Oryza sativa Os10g0406800, Protein HGH1 homolog

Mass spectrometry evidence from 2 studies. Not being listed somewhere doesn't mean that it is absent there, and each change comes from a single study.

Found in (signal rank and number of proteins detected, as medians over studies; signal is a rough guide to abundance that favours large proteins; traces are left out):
* seed — #2800 of 6000 (1 study)
* leaf — #4600 of 7700 (2 studies, 4300 to 5000)

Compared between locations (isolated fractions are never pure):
* seed vs leaf — Oryza sativa — 2.2-fold higher (n=3)